**TRZ1 – Ribonuclease Z in Saccharomyces cerevisiae**

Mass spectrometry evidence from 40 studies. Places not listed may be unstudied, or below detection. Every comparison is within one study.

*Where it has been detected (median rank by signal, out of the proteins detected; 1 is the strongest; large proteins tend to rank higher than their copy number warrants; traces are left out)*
cultured cells — no. 2000 of 3800 (36 studies, middle half 1400 to 2300)

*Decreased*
tunicamycin (4 h) vs untreated, in wild-type Saccharomyces cerevisiae cells grown in SCD medium: 1.6-fold (n=4)
tunicamycin (4 h) vs untreated, in rpn4 deletion cells, in wild-type Saccharomyces cerevisiae cells grown in SCD medium: 1.8-fold (n=4)
nitrogen limitation (C/N 30) vs carbon limitation, in Saccharomyces cerevisiae chemostat cultures at dilution rate 0.2 per hour: 1.4-fold (n=2)
nitrogen limitation (C/N 50) vs carbon limitation, in Saccharomyces cerevisiae chemostat cultures at dilution rate 0.2 per hour: 1.7-fold (n=2)
nitrogen limitation (C/N 115) vs carbon limitation, in Saccharomyces cerevisiae chemostat cultures at dilution rate 0.2 per hour: 2.3-fold (n=2)
Hsf1 depletion with Msn2/Msn4 deletion vs wild type, at 37 °C for 60 min, in Saccharomyces cerevisiae cells: 1.8-fold (n=3)
42 °C for 30 min vs 25 °C, Hsf1-depleted Msn2/4-deleted cells, in Saccharomyces cerevisiae anchor-away strain cells: 2.2-fold (n=3)
8 mM DTT (2 h) vs untreated, in whole-cell homogenate of Saccharomyces cerevisiae (strain SSY122) cells grown in SCD medium: 1.6-fold (n=3)
2 ug/ml tunicamycin (3 h) vs untreated, in whole-cell homogenate of Saccharomyces cerevisiae (strain SSY122) cells grown in SCD medium: 3.5-fold (n=3)
37 °C vs 23 °C in wild type, in mitochondria isolated from Saccharomyces cerevisiae YPH499 cells: 1.6-fold (n=4)

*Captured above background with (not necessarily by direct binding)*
Phb2-FLAG pull-down vs untagged wild-type control, LDS elution, in anti-FLAG pull-downs from lysed mitochondria of Saccharomyces cerevisiae: 2.6-fold (n=3)

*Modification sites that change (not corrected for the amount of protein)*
S824 phosphorylation (P36159): heat shock vs exponential growth, both untreated, in Saccharomyces cerevisiae cells grown in SD medium: quantified only in heat shock untreated (n=3)